Proteome of human SCC-25 oral squamous carcinoma cells from pooled trypsin, GluC and AspN digests (rows 1–542 of 3253)

The tongue squamous cell carcinoma line SCC-25 was lysed in urea, and the lysate was digested in parallel with trypsin, GluC and AspN before the three digests were mixed and analysed together by data-independent acquisition with beam-type (HCD) fragmentation. Using proteases with different cleavage sites produces complementary peptides and raises sequence coverage.

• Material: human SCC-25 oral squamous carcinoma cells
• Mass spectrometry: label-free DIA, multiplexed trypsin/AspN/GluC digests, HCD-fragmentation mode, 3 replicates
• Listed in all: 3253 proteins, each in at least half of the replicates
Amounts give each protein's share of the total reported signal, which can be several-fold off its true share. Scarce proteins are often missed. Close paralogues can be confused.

rank,gene,share (%)
1,KRT14,5.9
2,KRT16,5.5
3,KRT6A,5.3
4,H2BC4,4.7
5,ACTB,3
6,KRT5,2.5
7,H4C1,1.9
8,H2AC20,1.4
9,H3C15,1.2
10,YWHAB,0.89
11,LGALS1,0.78
12,KRT17,0.67
13,VIM,0.63
14,NPM1,0.62
15,HSPA5,0.59
16,HNRNPA1,0.59
17,CALR,0.55
18,GAPDH,0.55
19,ANXA2,0.53
20,KRT19,0.53
21,SLC25A6,0.52
22,EEF1A1,0.51
23,KRT7,0.5
24,H2AC12,0.49
25,ACTN1,0.49
26,ENO1,0.47
27,KRT6B,0.43
28,LMNA,0.37
29,RAB6A,0.37
30,RPLP1,0.34
31,H1-4,0.34
32,HSPE1,0.33
33,HSP90B1,0.32
34,HNRNPC,0.3
35,HNRNPA2B1,0.3
36,HSPA1A/HSPA1B,0.28
37,HSPA8,0.27
38,MDH2,0.26
39,KRT8,0.26
40,HSPD1,0.26
41,H2BC11,0.25
42,SLC25A5,0.24
43,HNRNPU,0.24
44,HSP90AB1,0.23
45,CFL1,0.23
46,SLC3A2,0.23
47,ATP5F1A,0.22
48,PPIB,0.22
49,RPS18,0.22
50,HNRNPK,0.22
51,HSPA9,0.21
52,CAV1,0.21
53,RPL22,0.21
54,SRSF3,0.21
55,ERH,0.21
56,NCL,0.2
57,RPL13,0.2
58,RPS7,0.2
59,P4HB,0.2
60,H2BC26,0.19
61,RBMX,0.19
62,ATP5F1B,0.19
63,HLA-B,0.19
64,RPS28,0.19
65,VDAC1,0.18
66,SERPINH1,0.18
67,RPL7,0.18
68,LMNB1,0.18
69,PLEC,0.18
70,LRRC59,0.18
71,SNRPD3,0.18
72,HSPA2,0.17
73,CD44,0.17
74,GANAB,0.17
75,PDIA6,0.17
76,LDHA,0.17
77,AHNAK,0.17
78,NONO,0.17
79,HSPB1,0.17
80,TUBA1B,0.16
81,RTN4,0.16
82,S100A10,0.16
83,H2AC4/H2AC25,0.16
84,MIF,0.16
85,RPS16,0.16
86,ACTN4,0.16
87,RAB7A,0.15
88,CTSD,0.15
89,RPL4,0.15
90,RPLP2,0.15
91,DDX3X,0.15
92,PPIA,0.15
93,VDAC2,0.15
94,TRIM28,0.15
95,HLA-C,0.14
96,SRSF1,0.14
97,RPL11,0.14
98,RCC2,0.14
99,RPSA,0.14
100,PKM,0.14
101,RAB1B,0.14
102,GSTP1,0.14
103,KRT18,0.14
104,RPL18,0.14
105,SET,0.14
106,H2AC21,0.14
107,PRDX5,0.14
108,RPS21,0.13
109,ACTG1,0.13
110,RPL28,0.13
111,PDIA3,0.13
112,DDX39A,0.13
113,HMGB1,0.13
114,RPL18A,0.13
115,B2M,0.13
116,SYNCRIP,0.12
117,PTBP1,0.12
118,TUBB4B,0.12
119,H1-5,0.12
120,HNRNPR,0.12
121,CKAP4,0.12
122,HLA-A,0.12
123,RACK1,0.12
124,RPS6,0.12
125,RPL26,0.12
126,RPS5,0.12
127,RPS8,0.12
128,SRSF7,0.12
129,RPS3,0.11
130,PHB1,0.11
131,RPS4X,0.11
132,RPS9,0.11
133,RPL14,0.11
134,TUFM,0.11
135,EIF4A1,0.11
136,SFN,0.11
137,RPL27,0.11
138,C1QBP,0.11
139,SRSF6,0.11
140,ALDOA,0.11
141,SLC25A3,0.11
142,F3,0.11
143,RAN,0.1
144,PRKCSH,0.1
145,TPM4,0.1
146,RPL6,0.1
147,FLNA,0.1
148,YWHAZ,0.1
149,DDX5,0.1
150,RPL10,0.1
151,RPS27A,0.1
152,CS,0.1
153,KRT75,0.098
154,EEF1G,0.098
155,RPS14,0.097
156,S100A2,0.097
157,BANF1,0.096
158,PTBP3,0.096
159,DDOST,0.096
160,RPS23,0.096
161,S100A11,0.095
162,PRDX3,0.093
163,RPS2,0.093
164,RPS3A,0.093
165,HNRNPH1,0.092
166,RPL31,0.092
167,UQCRC1,0.092
168,H1-2,0.091
169,RPL35A,0.091
170,TUBB6,0.09
171,HNRNPD,0.089
172,RPL30,0.089
173,SNRPE,0.089
174,HNRNPM,0.089
175,RPL15,0.088
176,ILF3,0.088
177,ANP32B,0.087
178,SNRPB/SNRPN,0.087
179,ATP5MF,0.087
180,PSAP,0.087
181,HNRNPDL,0.087
182,HNRNPAB,0.086
183,RPS25,0.085
184,CALML3,0.085
185,PHB2,0.085
186,HNRNPF,0.083
187,TUBA1A,0.083
188,EEF1D,0.083
189,SNRNP70,0.083
190,RPL34,0.083
191,TPI1,0.082
192,PGAM1,0.082
193,PRDX1,0.082
194,MYL6,0.082
195,CALM1/CALM2/CALM3,0.082
196,RPS13,0.081
197,FUS,0.081
198,ITGB1,0.081
199,GOT2,0.081
200,VAPA,0.08
201,RPL23,0.08
202,HSP90AA1,0.079
203,RPL24,0.079
204,HNRNPA3,0.079
205,DDX21,0.076
206,RAC1,0.076
207,TAGLN2,0.076
208,RPL5,0.075
209,CTSB,0.075
210,CYCS,0.075
211,PTMA,0.074
212,COL17A1,0.074
213,PABPC1,0.073
214,RPL35,0.073
215,RPLP0,0.073
216,SND1,0.073
217,CAVIN1,0.072
218,RPL9,0.072
219,RPL3,0.072
220,RPN1,0.071
221,RPS24,0.071
222,RPL23A,0.071
223,SUB1,0.071
224,RAB10,0.07
225,SFPQ,0.07
226,PDLIM1,0.07
227,ATP5MG,0.069
228,CANX,0.069
229,ENO2,0.069
230,HNRNPL,0.069
231,TAF15,0.068
232,DSP,0.068
233,RBM3,0.068
234,SNRPD2,0.066
235,RPS12,0.066
236,BTF3,0.065
237,RPL7A,0.065
238,ANXA1,0.065
239,RPS15A,0.065
240,RPS17,0.065
241,SHMT2,0.065
242,RPL12,0.064
243,XRCC5,0.064
244,DDX17,0.064
245,RPL21,0.064
246,SLC25A24,0.064
247,VCP,0.064
248,COX4I1,0.063
249,KRT1,0.063
250,RPL17,0.063
251,HADHA,0.063
252,BSG,0.063
253,SLC7A5,0.063
254,SF1,0.063
255,RALA,0.062
256,FUBP1,0.062
257,ANP32A,0.062
258,ITGB4,0.062
259,PTGS1,0.061
260,CDC42,0.061
261,ITGA6,0.061
262,ERO1A,0.06
263,SRSF2,0.06
264,CAPZA1,0.06
265,DLST,0.06
266,RPS10,0.059
267,PCBP2,0.059
268,CALU,0.059
269,SEC61G,0.059
270,COX5A,0.059
271,NPC2,0.058
272,JUP,0.058
273,ATP1A1,0.058
274,ERP29,0.058
275,RPL13A,0.057
276,H1-3,0.057
277,H1-0,0.057
278,TMSB4X,0.057
279,XRCC6,0.057
280,RPL36A,0.056
281,RPS11,0.056
282,LGALS3,0.056
283,ILF2,0.056
284,GMPS,0.056
285,STIP1,0.055
286,SSBP1,0.055
287,PCNA,0.055
288,BASP1,0.054
289,RPS20,0.054
290,NPM3,0.054
291,HYOU1,0.054
292,TALDO1,0.054
293,ERP44,0.054
294,TMED10,0.054
295,SSR4,0.054
296,CALCOCO2,0.054
297,RPL8,0.054
298,LAMA3,0.054
299,CCT5,0.053
300,F11R,0.053
301,HK1,0.053
302,PFN1,0.053
303,TMX1,0.053
304,CCT8,0.052
305,UBA1,0.052
306,HADHB,0.052
307,FKBP2,0.052
308,FUBP3,0.052
309,RPS27L,0.052
310,CYB5R3,0.051
311,APEX1,0.051
312,PCBP1,0.051
313,TFRC,0.051
314,NDUFAB1,0.051
315,YBX1,0.05
316,DHX9,0.05
317,CTTN,0.05
318,YWHAE,0.05
319,LDLR,0.05
320,SSR1,0.05
321,SDHB,0.049
322,EIF5A,0.049
323,RPL10A,0.049
324,ATP2A2,0.049
325,LIMA1,0.049
326,RPL37A,0.048
327,RPRD1B,0.048
328,RBBP4,0.048
329,OAT,0.048
330,MAGOHB,0.048
331,GLUD1,0.048
332,H2BC5,0.047
333,TMED9,0.047
334,LCP1,0.047
335,TCP1,0.046
336,UQCRFS1,0.046
337,HSPA6,0.046
338,AHNAK2,0.046
339,MATR3,0.045
340,SLC2A1,0.045
341,SERBP1,0.045
342,SSB,0.045
343,UQCRH,0.045
344,UBE2I,0.045
345,PUF60,0.045
346,RPS19,0.045
347,ABCD3,0.045
348,PTGES3,0.045
349,MACROH2A1,0.045
350,RALY,0.044
351,FLNB,0.044
352,SURF4,0.044
353,HSD17B10,0.044
354,PABPN1,0.044
355,RNPS1,0.044
356,SSRP1,0.044
357,HNRNPA0,0.043
358,CLTB,0.043
359,STT3A,0.043
360,FH,0.043
361,NME2,0.043
362,NDRG1,0.043
363,ITGB6,0.043
364,SNU13,0.043
365,AK2,0.042
366,RBM25,0.042
367,CORO1C,0.041
368,PA2G4,0.041
369,PSMA7,0.041
370,CYC1,0.041
371,LAMB3,0.041
372,TARDBP,0.041
373,EWSR1,0.041
374,LAMP2,0.041
375,HMGA2,0.041
376,RCN1,0.041
377,CCT3,0.041
378,HNRNPH2,0.04
379,TOMM22,0.04
380,H3-3A,0.04
381,RPS26,0.04
382,MSN,0.04
383,CNPY2,0.04
384,ECHS1,0.04
385,ETFB,0.039
386,RPL32,0.039
387,KHDRBS1,0.039
388,TPT1,0.039
389,RPS15,0.039
390,DLD,0.039
391,CD59,0.039
392,CCT4,0.039
393,ERLIN1,0.039
394,HADH,0.039
395,RPL29,0.039
396,PKP3,0.039
397,PDIA4,0.039
398,THBS1,0.038
399,TUBB8,0.038
400,FKBP3,0.038
401,MYH9,0.038
402,BCAP31,0.038
403,NOP58,0.038
404,PRDX2,0.038
405,ITGA3,0.038
406,ARF1,0.037
407,NASP,0.037
408,LGALS7,0.037
409,LAD1,0.037
410,HDGF,0.037
411,SNRPA1,0.037
412,IFI16,0.037
413,PRPF19,0.037
414,LAMP1,0.037
415,ACOT7,0.037
416,CTNND1,0.036
417,TRAP1,0.036
418,TRIM29,0.036
419,PSMA1,0.036
420,ADAR,0.036
421,EPPK1,0.036
422,RHOA,0.035
423,EIF6,0.035
424,HNRNPH3,0.035
425,FSCN1,0.035
426,ATP5ME,0.035
427,SQOR,0.035
428,EIF3A,0.035
429,NACA,0.035
430,IDH2,0.035
431,SERPINB5,0.035
432,PSMB2,0.035
433,DSG2,0.035
434,UQCRC2,0.035
435,ACO2,0.035
436,H2AX,0.035
437,GSTO1,0.035
438,RTCB,0.035
439,CLTC,0.035
440,TUBB,0.035
441,TKT,0.035
442,ATP5F1C,0.034
443,RPS29,0.034
444,CD151,0.034
445,NSUN2,0.034
446,SYPL1,0.034
447,DRAP1,0.034
448,HMGA1,0.034
449,SDHA,0.034
450,PSMA6,0.034
451,TOP1,0.034
452,SRSF9,0.034
453,MMP14,0.033
454,LRPPRC,0.033
455,RPL27A,0.033
456,NUDT21,0.033
457,RPL19,0.033
458,TUBB4A,0.033
459,ALYREF,0.032
460,NOP2,0.032
461,DR1,0.032
462,PSMA5,0.032
463,CCT6A,0.032
464,TRMT10C,0.032
465,PGK1,0.032
466,CCT7,0.031
467,ANXA5,0.031
468,PC,0.031
469,ITGA5,0.031
470,ATP5PO,0.031
471,EGFR,0.031
472,TMPO,0.031
473,HMGN2,0.031
474,SUPT16H,0.031
475,SEC61B,0.031
476,CAP1,0.031
477,TRA2B,0.031
478,EIF4A3,0.031
479,TP63,0.03
480,SRP14,0.03
481,SF3A3,0.03
482,BUB3,0.03
483,LAMC2,0.03
484,RDX,0.029
485,SF3A1,0.029
486,SUMO2,0.029
487,COX6C,0.029
488,FKBP10,0.029
489,ALCAM,0.029
490,MRPS18B,0.029
491,TXNDC5,0.029
492,ETFA,0.029
493,RCC1,0.029
494,CD9,0.029
495,PRKDC,0.029
496,EIF3F,0.029
497,ARPC3,0.029
498,MCM2,0.029
499,DEK,0.028
500,PSMB6,0.028
501,CSE1L,0.028
502,CPSF7,0.028
503,LDHB,0.028
504,EBP,0.028
505,PSMA2,0.028
506,CTNNA1,0.028
507,DDX1,0.028
508,VAPB,0.028
509,ALDH2,0.028
510,HDLBP,0.028
511,DKC1,0.028
512,MYL12B/MYL12A,0.028
513,NDUFA4,0.028
514,TXN,0.028
515,RBM39,0.028
516,ATP5PD,0.027
517,TUBA1C,0.027
518,NOLC1,0.027
519,CBR1,0.027
520,GLS,0.027
521,LAMTOR1,0.027
522,COX5B,0.027
523,RAB11FIP1,0.027
524,RAD23B,0.027
525,SRPRB,0.027
526,COPA,0.027
527,DSTN,0.026
528,DDX39B,0.026
529,GADD45GIP1,0.026
530,PARP1,0.026
531,G3BP1,0.026
532,FEN1,0.026
533,SEC22B,0.026
534,HMOX2,0.026
535,VDAC3,0.026
536,RAB14,0.026
537,EEF1B2,0.026
538,CD47,0.026
539,PGRMC1,0.025
540,PPP2CA,0.025
541,LSM3,0.025
542,PSMC3,0.025

Keratins typical of stratified squamous epithelium dominate the top, with KRT14, KRT16 and KRT6A above even actin, and KRT5 and KRT17 also prominent. Vimentin and galectin-1 rank highly as well, pointing to a partly mesenchymal character of this line.